## Znf638 (Zinc finger protein 638) in Mus musculus [Q61464]

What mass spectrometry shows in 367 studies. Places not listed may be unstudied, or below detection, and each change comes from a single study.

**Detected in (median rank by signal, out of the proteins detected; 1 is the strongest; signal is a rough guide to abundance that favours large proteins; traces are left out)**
• Th17 cells — no. 250 of 6000 (1 study)
• embryo head — no. 330 of 7400 (1 study)
• B16-F10 cells — no. 390 of 7400 (1 study)
• cortical neurons (Mus musculus with West Nile virus) — no. 380 of 4800 (1 study)
• lymph node T cells — no. 460 of 7000 (1 study)
• E0771 cells — no. 430 of 6000 (1 study)
• calvarial osteoblasts — no. 400 of 4800 (1 study)
• Th2 cells — no. 850 of 7200 (1 study)
• round spermatids — no. 780 of 6100 (2 studies, 460 to 1100)
• spermatocytes — no. 870 of 7000 (1 study)
• spinal cord stem cell cultures — no. 740 of 4900 (1 study)
• MIN6 cells — no. 1000 of 8300 (1 study)
• blood progenitor cells — no. 1000 of 8300 (1 study)
• colon epithelium (Mus musculus with Citrobacter rodentium) — no. 970 of 6300 (1 study)
• spleen B cells — no. 980 of 5900 (2 studies, 670 to 1300)
• forebrain — no. 1200 of 7600 (1 study)
• spermatogonia — no. 1000 of 5900 (2 studies, 950 to 1100)
• T cells — no. 1100 of 6100 (3 studies, 750 to 2700)
• naive CD8+ T cells — no. 980 of 4700 (2 studies, 790 to 1200)
• preMegE bone marrow progenitors — no. 1000 of 4200 (1 study)
• gastruloids — no. 1100 of 5000 (1 study)
• preCFU-E bone marrow progenitors — no. 1100 of 4400 (1 study)
• activated CD4+ T cells — no. 1100 of 4600 (2 studies, 990 to 1200)
• lung adenocarcinoma cells — no. 1200 of 5500 (1 study)
• pre-B cells — no. 930 of 3100 (1 study)
• cortical neurons — no. 1300 of 5800 (6 studies, 430 to 2800)
• inhibitory forebrain neurons — no. 1100 of 3800 (1 study)
• embryonic stem cells — no. 1200 of 5000 (21 studies, middle half 950 to 2000)
• induced regulatory T cells — no. 1100 of 3800 (1 study)
• neocortex — no. 1300 of 5100 (1 study)
• B cells — no. 1200 of 4700 (2 studies, 1000 to 1400)
• activated B cells — no. 1600 of 7800 (2 studies, 1500 to 1600)
• head — no. 1400 of 5800 (1 study)
• forebrain excitatory neurons — no. 1200 of 4700 (1 study)
• colon epithelial cells — no. 1400 of 5800 (4 studies, 800 to 2600)
• MutuDC cells — no. 1500 of 6400 (1 study)
• Neuro-2a cells — no. 1600 of 6900 (3 studies, 1100 to 2100)
• retinal progenitor cells — no. 1300 of 4700 (1 study)
• spinal cord neural stem cells — no. 1400 of 5400 (1 study)
• CD4+ T cells — no. 1500 of 5900 (6 studies, 630 to 3200)
• CGR8 cells — no. 1500 of 6000 (1 study)
• neural retina — no. 1600 of 6200 (2 studies, 1200 to 2000)
• natural killer cells — no. 1400 of 4600 (1 study)
• CD8+ T cells — no. 1600 of 6500 (10 studies, middle half 1500 to 2400)
• liver sinusoidal endothelial cells — no. 1700 of 6500 (1 study)
• cortical GFP-negative cells — no. 1300 of 3900 (2 studies, 990 to 1600)
• skin fibroblasts — no. 1600 of 5400 (1 study)
• glomeruli — no. 2100 of 9700 (1 study)
• bone marrow pro/pre-B cells — no. 1400 of 4200 (1 study)
• peritoneal exudate cells — no. 1600 of 4700 (1 study)
• Ba/F3 cells — no. 1600 of 4900 (3 studies, 720 to 1800)
• bone marrow monocytes — no. 1500 of 4100 (1 study)
• neural stem cells — no. 1500 of 4000 (3 studies, 620 to 1800)
• oocytes — no. 1500 of 3700 (1 study)
• lung fibroblasts — no. 2100 of 7100 (1 study)
• blastocyst — no. 1600 of 4400 (3 studies, 1500 to 2000)
• Y1 cells — no. 1400 of 3400 (1 study)
• muscle stem cells — no. 1900 of 5900 (2 studies, 1600 to 2200)
• cytotoxic T cells — no. 2000 of 6600 (5 studies, 1900 to 2300)
• bone marrow neutrophils — no. 1600 of 4000 (3 studies, 1400 to 1700)
• diaphragm — no. 2000 of 6100 (1 study)
• AML cells — no. 1900 of 5600 (1 study)
• Hoxb8-FL cells — no. 1300 of 2600 (1 study)
• mIMCD-3 cells — no. 1800 of 4700 (1 study)
• dentate gyrus granule cell layer — no. 1600 of 3700 (1 study)
• ovary — no. 2200 of 6900 (2 studies, 1500 to 2900)
• cancer-associated fibroblasts — no. 2000 of 5500 (1 study)
• microglia — no. 2100 of 6000 (7 studies, 1200 to 3100)
• naive CD4+ T cells — no. 1800 of 4200 (2 studies, 1400 to 2100)
• colon absorptive progenitor cells — no. 1100 of 1600 (1 study)
• bEnd.3 cells — no. 2100 of 5600 (1 study)
• hepatocytes — no. 2000 of 5300 (2 studies, 1700 to 2400)
• cerebral cortex — no. 2200 of 6500 (6 studies, 1200 to 3000)
• embryonic cerebral cortex — no. 2200 of 6200 (2 studies, 2100 to 2300)
• skeletal muscle — no. 2200 of 6100 (2 studies, 810 to 3600)
• NCU10K cells — no. 1700 of 3600 (1 study)
• activated splenocytes — no. 2100 of 5000 (1 study)
• testis — no. 2300 of 5900 (5 studies, 770 to 3000)
• immortalized bone marrow-derived macrophages — no. 2100 of 5100 (3 studies, 1000 to 2800)
• brain — no. 2300 of 6100 (17 studies, middle half 1500 to 3400)
• embryo — no. 2200 of 5400 (2 studies, 1300 to 3100)
• pancreatic islets — no. 2400 of 5900 (3 studies, 1900 to 2500)
• J774A.1 cells — no. 2400 of 5900 (1 study)
• spinal cord macrophages — no. 2800 of 8400 (1 study)
• prefrontal cortex — no. 2200 of 5100 (3 studies, 2100 to 3100)
• glomerular endothelial cells — no. 2000 of 4000 (1 study)
• embryonic fibroblasts — no. 2500 of 6500 (17 studies, middle half 1900 to 3800)
• fibroblasts — no. 2200 of 4800 (1 study)
• peritoneal mast cells — no. 2200 of 4700 (1 study)
• cerebellum — no. 2600 of 6600 (5 studies, 2300 to 4100)
• cardiac outflow tract — no. 2500 of 6200 (1 study)
• dorsal root ganglion — no. 3000 of 8800 (2 studies, 2100 to 4000)
• marginal zone B cells — no. 2300 of 4900 (1 study)
• splenic marginal zone B cells — no. 2300 of 4900 (1 study)
• brown adipose tissue — no. 2600 of 6600 (2 studies, 1700 to 3600)
• thymus — no. 2900 of 7900 (2 studies, 2800 to 2900)
• BV-2 cells — no. 2800 of 7100 (2 studies, 1900 to 3600)
• Hepa 1-6 cells — no. 2900 of 7800 (1 study)
• mesangial cells — no. 2000 of 3500 (1 study)
• NIH-3T3 cells — no. 2300 of 4900 (5 studies, 1700 to 2600)
• primary neurons — no. 3200 of 9200 (1 study)
• lens — no. 1900 of 3200 (1 study)
• BMA3.1A7 cells — no. 2600 of 5500 (1 study)
• intestinal crypts — no. 2100 of 3800 (2 studies, 1900 to 2300)
• intestinal organoids — no. 2500 of 5300 (2 studies, 2300 to 2800)
• small intestine — no. 2500 of 5200 (1 study)
• lung neutrophils — no. 2200 of 4000 (2 studies, 2000 to 2400)
• tenocytes — no. 2800 of 6200 (1 study)
• primary myoblasts — no. 2500 of 5000 (2 studies, 1800 to 3200)
• lung tumor — no. 2500 of 5000 (2 studies, 2000 to 3000)
• podocytes — no. 2700 of 5500 (2 studies, 2200 to 3100)
• fetal liver HSPCs — no. 2100 of 3300 (1 study)
• glomerulus — no. 3100 of 7200 (2 studies, 2800 to 3400)
• femur — no. 2900 of 6200 (1 study)
• retina — no. 2400 of 4500 (9 studies, middle half 1600 to 3100)
• astrocytes — no. 2900 of 6200 (1 study)
• brain endothelial cells — no. 2900 of 6400 (2 studies, 890 to 4900)
• Hoxb8 progenitor cells — no. 2500 of 4800 (1 study)
• RAW264.7 cells — no. 2600 of 5100 (4 studies, 1300 to 3600)
• liver endothelial cells — no. 2300 of 4100 (1 study)
• gonadal white adipocytes — no. 3200 of 7600 (1 study)
• striatum — no. 2800 of 5800 (6 studies, 830 to 4900)
• liver — no. 2800 of 5700 (39 studies, middle half 2100 to 3500)
• heart left ventricle — no. 2000 of 2900 (1 study)
• IMG microglial cells — no. 3400 of 8100 (1 study)
• blood myeloid cells — no. 3000 of 6000 (1 study)
• forearm bone — no. 3100 of 6400 (1 study)
• hippocampal CA pyramidal cell layer — no. 2300 of 3800 (1 study)
• intestinal epithelial cells — no. 3300 of 7300 (1 study)
• spinal cord — no. 3200 of 6900 (1 study)
• lung — no. 3100 of 6300 (11 studies, middle half 2500 to 4100)
• large intestine — no. 3300 of 7300 (1 study)
• pelvis — no. 3100 of 6100 (1 study)
• T-cell blasts — no. 2500 of 4100 (1 study)
• bone marrow — no. 2600 of 4400 (2 studies, 1700 to 3500)
• CLU177 cells — no. 2500 of 4100 (1 study)
• late 1-cell embryo — no. 2900 of 5200 (2 studies, 2400 to 3400)
• late 2-cell embryo — no. 2900 of 5200 (2 studies, 2400 to 3400)
• kidney glomerulus — no. 3800 of 8800 (1 study)
• kidney — no. 3100 of 5900 (11 studies, middle half 2900 to 3900)
• visceral adipose tissue — no. 3900 of 8700 (1 study)
• midbrain — no. 3000 of 5100 (1 study)
• heart — no. 3100 of 5400 (4 studies, 1900 to 4000)
• hippocampal neurons — no. 3600 of 7300 (2 studies, 2900 to 4200)
• hippocampus — no. 3000 of 5000 (9 studies, middle half 2800 to 3300)
• MII oocytes — no. 3000 of 5200 (2 studies, 2500 to 3600)
• spleen — no. 3700 of 7500 (7 studies, 950 to 4100)
• bone marrow-derived macrophages — no. 3400 of 6300 (5 studies, 1100 to 4200)
• subcutaneous adipose tissue — no. 4000 of 8700 (1 study)
• kidney tubules — no. 3400 of 6100 (2 studies, 3100 to 3700)
• Paneth cells (Mus musculus with Salmonella enterica) — no. 3000 of 4600 (1 study)
• Paneth cells — no. 3000 of 4600 (1 study)
• intestine — no. 3900 of 7800 (2 studies, 3300 to 4500)
• epididymal white adipose tissue — no. 3100 of 4800 (1 study)
• dentate gyrus — no. 3100 of 4700 (1 study)
• Hoxb8-derived macrophages — no. 3000 of 4300 (1 study)
• splenic red pulp macrophages — no. 3700 of 6400 (1 study)
• LM3 cells — no. 3500 of 5800 (1 study)
• gonadal adipose tissue — no. 3700 of 6400 (1 study)
• γδT17 cells — no. 3600 of 6100 (1 study)
• MEF cells — no. 3300 of 5100 (1 study)
• hematopoietic progenitor cells — no. 3800 of 6600 (1 study)
• preosteoclasts — no. 3600 of 5600 (1 study)
• stomach — no. 4300 of 7700 (3 studies, 3400 to 5300)
• ileum — no. 3900 of 6100 (1 study)
• hypothalamus — no. 4300 of 7100 (2 studies, 4000 to 4600)
• peritoneal macrophages — no. 4200 of 6800 (1 study)
• proximal colon — no. 4000 of 5900 (1 study)
• colon — no. 5000 of 9400 (2 studies, 4900 to 5200)
• distal colon — no. 4100 of 6000 (1 study)
• paw skin — no. 4400 of 6900 (2 studies, 4200 to 4600)
• subcutaneous white adipose tissue — no. 4500 of 7100 (2 studies, 3800 to 5200)
• pancreas — no. 4700 of 7400 (2 studies, 4100 to 5200)
• cultured microglia — no. 4700 of 7000 (1 study)

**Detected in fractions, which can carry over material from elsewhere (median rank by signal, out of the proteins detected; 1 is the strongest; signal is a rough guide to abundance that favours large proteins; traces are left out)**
• brain, pericentric heterochromatin — no. 150 of 2800 (1 study)
• early differentiated embryonic stem cells, chromatin — no. 270 of 4200 (1 study)
• embryonic stem cells, chromatin — no. 260 of 3200 (5 studies, 110 to 450)
• embryonic stem cells, nuclear extract — no. 260 of 3200 (2 studies, 170 to 360)
• pachytene/diplotene/diakinesis spermatocytes, chromatin — no. 280 of 2000 (1 study)
• epiblast stem cells, chromatin — no. 400 of 4000 (1 study)
• liver, nucleus — no. 330 of 2800 (1 study)
• liver, pericentric heterochromatin — no. 300 of 2100 (1 study)
• brain, nucleus — no. 400 of 3100 (1 study)
• leptotene/zygotene spermatocytes, chromatin — no. 420 of 1700 (1 study)
• embryonic stem cells, nucleus — no. 670 of 4200 (3 studies, 290 to 1000)
• embryonic stem cells, mitotic chromosomes — no. 640 of 3100 (1 study)
• stem cells, chromatin — no. 1100 of 4600 (1 study)
• cerebral cortex, synaptoneurosomes — no. 1900 of 8600 (1 study)

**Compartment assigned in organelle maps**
• nucleus, including nuclear pore complex — cortical neurons
• nuclear chromatin — E14TG2a cells
• chromatin — E14TG2a cells
• nucleus — RAW264.7 cells

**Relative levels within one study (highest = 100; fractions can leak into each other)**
• blastocyst 100, 8-cell embryo 75, morula 66, 4-cell embryo 56, down to MII oocytes 50
• microglia 100, BV-2 cells 22, cultured microglia 10
• skeletal muscle 100, liver 81, brain 80, small intestine 76, down to subcutaneous white adipose tissue 44
• fractions of neural stem cells: nucleus 100, whole 28, cytosol 13

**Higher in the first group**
• secreted proteins in concentrated culture supernatant of mouse 9091 pancreatic cancer cells | trametinib plus nintedanib (3 days) vs untreated | quantified only in 9091 day 3 (n=3)
• secreted proteins in concentrated culture supernatant of mouse 9091 pancreatic cancer cells | trametinib plus nintedanib (7 days) vs untreated | quantified only in 9091 day 7 (n=3)
• blastocysts from C57BL/6J female x PWK/PhJ male mice, cultured in vitro from 8-cell embryos vs full-grown oocytes of C57BL/6J female mice | blastocyst vs full-grown oocyte | 23-fold (n=2)
• mouse embryonic fibroblasts and early iPSC colonies during reprogramming with Yamanaka factors | CYLD-deficient vs wild-type, day 4 of reprogramming | 1.6-fold (n=3)
• mouse embryonic fibroblasts | 1.5 mM IMT (48 h) vs untreated control | quantified only in IMT (n=4)

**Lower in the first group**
• membrane fraction of bone marrow cells from INR leukemic mice co-cultured with bone marrow endothelial cells | Compound 27 Elovl1 inhibitor (7 days) vs vehicle | 1.8-fold (n=3)
• brain of C57BL/6J mice | 4 weeks vs 1 week of age | 1.6-fold (n=9)
• mouse EPP2 pancreatic cancer cells with doxycycline-induced Cas9 | Ctu1 knockout vs control, both with 50 nM rapamycin | 1.5-fold (n=5)
• mouse EPP2 pancreatic cancer cells with doxycycline-induced Cas9 | Elp3 knockout vs control, both with 50 nM rapamycin | 1.6-fold (n=5)
• mouse EPP2 pancreatic cancer cells with doxycycline-induced Cas9 | 50 nM rapamycin (40 h) vs DMSO in Ctu1 knockout cells | 1.5-fold (n=5)
• kidney of C57BL/6J mice | 4 weeks vs 1 week of age | 1.8-fold (n=10)
• mouse kidney medullary (KM) cells | ethanol vs untreated, in Bbs4 knockout cells | quantified only in Bbs4 KO untreated (n=3)
• whole lenses of postnatal day 1 C57BL/6J mice vs whole lenses of embryonic day 15.5 C57BL/6J mice | postnatal day 1 vs embryonic day 15.5, wild type | 1.5-fold (n=3)
• matrix vesicles isolated from extracellular matrix of MC3T3-E1 mouse osteoblast cultures | day 21 vs day 7 of osteogenic differentiation | 2-fold (n=3)
• pancreatic islets of female mice | beta-cell Vps41 knockout vs floxed control | 1.5-fold (n=3)

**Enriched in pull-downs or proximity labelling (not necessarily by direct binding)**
• immunoprecipitates from brain hemispheres of newborn (P0) mice | anti-MYT1L pull-down vs IgG control, in wild-type mice | 4.5-fold (n=3)
• immunoprecipitates from brain hemispheres of newborn (P0) mice | anti-MYT1L pull-down vs IgG control, in heterozygous Myt1l mutant mice | 5.1-fold (n=3)
• BioID streptavidin pull-downs from cultured mouse cortical neurons | MECP2 BioID pull-down vs luciferase BioID control | 2.5-fold (n=3)
• streptavidin pull-downs of EdU-labelled DNA-bound proteins from murine polyomavirus-infected C57 mouse embryonic fibroblasts | EdU pulse-chase (2 h) vs DMSO control with 2 h chase | 4.7-fold (n=5)
• anti-FLAG pull-downs from Eif4a2-knockout mouse embryonic stem cells | FLAG-Eif4a2 isoform 1 pull-down vs empty FLAG vector | quantified only in Eif4a2 iso1 (n=3)
• EU-RNA click-chemistry pull-downs from mouse embryonic stem cells | EU-labelled vs no-EU control, 6 h of NANOG degradation | 2.3-fold (n=3)
• streptavidin pull-downs from mouse embryonic stem cells | mTurbo-RBM7 (10 min biotin) vs untagged cells (10 min biotin) | 98-fold (n=3)
• anti-GR chromatin pull-downs from liver of mice on a low-fat diet vs anti-IgG chromatin pull-downs from liver of mice on a low-fat diet | GR ChIP vs IgG ChIP, low-fat diet | quantified only in LF GR (n=3)
• ChIP pull-downs of crosslinked chromatin from mouse liver | TRF2 ChIP vs IgG ChIP | 2.8-fold (n=4)
• GST pull-downs from nuclear extracts of livers of adult male C57BL/6N mice | GST-Zfp697 pull-down vs GST alone | quantified only in GST-Zfp697 (n=3)
• co-immunoprecipitations from mouse N2A cells expressing HA-tagged human SFPQ variants or empty vector | wild-type SFPQ pull-down vs empty vector | 2.8-fold (n=4)
• co-immunoprecipitations from mouse N2A cells expressing HA-tagged human SFPQ variants or empty vector | altSFPQ pull-down vs empty vector | 2.9-fold (n=4)
• co-immunoprecipitations from mouse N2A cells expressing HA-tagged human SFPQ variants or empty vector | NLS-truncated SFPQ pull-down vs empty vector | 2.1-fold (n=4)
• streptavidin pull-downs of biotinylated proteins from S-phase synchronized mouse NIH3T3 cells | MCM2-TurboID pull-down vs control | quantified only in MCM2 (n=2)
• streptavidin pull-downs of biotinylated proteins from S-phase synchronized mouse NIH3T3 cells | POLE3-TurboID pull-down vs control | quantified only in POLE3 (n=2)
• streptavidin pull-downs of biotinylated proteins from S-phase synchronized mouse NIH3T3 cells | POLE4-TurboID pull-down vs control | quantified only in POLE4 (n=2)
• nucleic acid affinity pull-downs from lysates of mouse RAW 264.7 macrophages | double-stranded ISD vs single-stranded ISD DNA | 2.5-fold (n=4)

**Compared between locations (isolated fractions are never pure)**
• Mus musculus | isolated brain endothelial cells vs full brain tissue | 1.6-fold higher (n=4)
• Mus musculus | GFP-positive interneurons vs GFP-negative cells, both sham | 1.9-fold lower (n=6)
• fractions of E14 mouse embryonic stem cells | nuclear extract vs cytosolic fraction | 10-fold higher (n=2)
• mouse neural stem cells | nucleus vs whole cell input | 3.6-fold higher (n=4)
• mouse neural stem cells | nucleus vs cytosol | 7.3-fold higher (n=4)

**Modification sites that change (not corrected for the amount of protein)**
• S1099 phosphorylation (Q61464): mouse Ba/F3 pro-B cells expressing JAK2 | JAK2 V617F vs wild-type JAK2, both untreated | 1.6-fold lower (n=4)
• S1105 phosphorylation (Q61464): mouse 3T3-L1 adipocytes differentiated in culture | insulin (100 nM, 10 min) vs no insulin, in dexamethasone-treated cells | quantified only in dex insulin (n=4)
• S1105 phosphorylation (Q61464): mouse Ba/F3 pro-B cells expressing JAK2 | ruxolitinib and EPO vs EPO alone, wild-type JAK2 | 1.6-fold higher (n=4)
• S1105 phosphorylation (Q61464): mouse Ba/F3 cells expressing FLT3-ITD with the insertion in the juxtamembrane domain | quizartinib (24 h) vs untreated | 1.7-fold higher (n=4)
• S1242 and/or S1244 phosphorylation (Q61464): mouse Ba/F3 pro-B cells expressing JAK2 V617F | Ybx1 shRNA knockdown vs non-targeting shRNA | 1.6-fold lower (n=4)
• S128 phosphorylation (Q61464): mouse Ba/F3 pro-B cells expressing JAK2 | EPO vs untreated, wild-type JAK2 | 2.3-fold lower (n=4)
• S128 phosphorylation (Q61464): mouse Ba/F3 cells expressing FLT3-ITD with the insertion in the juxtamembrane domain | quizartinib (24 h) vs untreated | 2-fold lower (n=4)
• S128 phosphorylation (Q61464): mouse NMuMG mammary epithelial cells stably expressing the indicated construct | Fgfr2 lacking exon 18 overexpression vs GFP | 1.7-fold lower (n=4)
• S1400 phosphorylation (Q61464): mouse NMuMG mammary epithelial cells stably expressing the indicated construct | Fgfr2 lacking exon 18 overexpression vs GFP | 1.7-fold lower (n=4)
• S1569 phosphorylation (Q61464): mouse Ba/F3 cells expressing FLT3-ITD with the insertion in the juxtamembrane domain | quizartinib (24 h) vs untreated | 1.7-fold lower (n=4)
• S1569 phosphorylation (Q61464): Erk1-knockout, Erk2-null mouse embryonic stem cells expressing analogue-sensitive Erk2 Q103A and inducible cRAF-ErT2 | 4OHT induction of cRAF-ErT2 (2 h) vs non-induced, both with DMSO | 2.3-fold higher (n=3)
• S1569 phosphorylation (Q61464): Erk1-knockout, Erk2-null mouse embryonic stem cells expressing analogue-sensitive Erk2 Q103A and inducible cRAF-ErT2 | 1-NM-PP1 vs DMSO pretreatment, both with 4OHT induction | 1.8-fold lower (n=3)
• S1571 phosphorylation (Q61464): mouse Ba/F3 pro-B cells expressing JAK2 V617F | Ybx1 shRNA knockdown vs non-targeting shRNA | 1.6-fold lower (n=4)
• S1571 phosphorylation (Q61464): mouse Ba/F3 cells expressing FLT3-ITD with the insertion in the juxtamembrane domain | quizartinib (1.5 h) vs untreated | 2-fold lower (n=4)
• S1571 phosphorylation (Q61464): mouse Ba/F3 cells expressing FLT3-ITD with the insertion in the juxtamembrane domain | quizartinib (24 h) vs untreated | 2.7-fold lower (n=4)
• S1571 phosphorylation (Q61464): Erk1-knockout, Erk2-null mouse embryonic stem cells expressing analogue-sensitive Erk2 Q103A and inducible cRAF-ErT2 | 4OHT induction of cRAF-ErT2 (2 h) vs non-induced, both with DMSO | 1.8-fold higher (n=3)
• S1571 phosphorylation (Q61464): Erk1-knockout, Erk2-null mouse embryonic stem cells expressing analogue-sensitive Erk2 Q103A and inducible cRAF-ErT2 | 1-NM-PP1 vs DMSO pretreatment, both with 4OHT induction | 1.6-fold lower (n=3)
• S1571 phosphorylation (Q61464): mouse NIH3T3 cell clones stably expressing human Erk1 | day 3 vs day 1 after plating, wild-type Erk1 | 2.6-fold lower (n=3)
• S373 phosphorylation (Q61464): mouse Ba/F3 pro-B cells expressing JAK2 | JAK2 V617F vs wild-type JAK2, both untreated | quantified only in V617F untreated (n=4)
• S381 phosphorylation (Q61464): mouse 3T3-L1 adipocytes differentiated in culture | insulin (100 nM, 10 min) vs no insulin, in control cells | quantified only in control insulin (n=6)
• S381 phosphorylation (Q61464): mouse 3T3-L1 adipocytes differentiated in culture | insulin (100 nM, 10 min) vs no insulin, in MPQ-treated cells | quantified only in MPQ insulin (n=4)
• S381 phosphorylation (Q61464): mouse 3T3-L1 adipocytes differentiated in culture | TNF vs untreated, both insulin-stimulated | 3.7-fold lower (n=4)
• S381 phosphorylation (Q61464): mouse 3T3-L1 adipocytes differentiated in culture | antimycin A vs untreated, both insulin-stimulated | 2.3-fold lower (n=4)
• S381 phosphorylation (Q61464): Erk1-knockout, Erk2-null mouse embryonic stem cells expressing analogue-sensitive Erk2 Q103A and inducible cRAF-ErT2 | 4OHT induction of cRAF-ErT2 (2 h) vs non-induced, both with DMSO | 4.5-fold higher (n=3)
• S381 phosphorylation (Q61464): Erk1-knockout, Erk2-null mouse embryonic stem cells expressing analogue-sensitive Erk2 Q103A and inducible cRAF-ErT2 | 1-NM-PP1 vs DMSO pretreatment, both with 4OHT induction | 2.9-fold lower (n=3)
• S486 and/or S488 phosphorylation (Q61464): Erk1-knockout, Erk2-null mouse embryonic stem cells expressing analogue-sensitive Erk2 Q103A and inducible cRAF-ErT2 | 4OHT induction of cRAF-ErT2 (2 h) vs non-induced, both with DMSO | 1.5-fold lower (n=3)
• S488 phosphorylation (Q61464): mouse Ba/F3 pro-B cells expressing JAK2 | EPO vs untreated, wild-type JAK2 | 2.1-fold higher (n=4)
• S560 and/or S562 phosphorylation (Q61464): mouse Ba/F3 pro-B cells expressing JAK2 | JAK2 V617F vs wild-type JAK2, both untreated | 4.4-fold lower (n=4)
• S560 and/or S562 phosphorylation (Q61464): mouse Ba/F3 pro-B cells expressing JAK2 | EPO vs untreated, wild-type JAK2 | 3.5-fold lower (n=4)
• S606 phosphorylation (Q61464): mouse Ba/F3 pro-B cells expressing JAK2 | JAK2 V617F vs wild-type JAK2, both untreated | 1.8-fold lower (n=4)
• S606 phosphorylation (Q61464): liver of mice | long-acting glucagon analogue vs vehicle, chow diet | 1.8-fold lower (n=4)
• S606 phosphorylation (Q61464): mouse NIH3T3 cell clones stably expressing human Erk1 | day 3 vs day 1 after plating, Erk1 R84H | 1.9-fold lower (n=3)
• S629 phosphorylation (Q61464): ULK1/ULK2 double knockout mouse embryonic fibroblasts | HBSS starvation (1 h) vs fed DMEM, in ULK1-re-expressing cells | 3.2-fold higher (n=5)
• S881 phosphorylation (Q61464): mouse Ba/F3 cells expressing FLT3-ITD with the insertion in the juxtamembrane domain | quizartinib (24 h) vs untreated | 1.6-fold higher (n=4)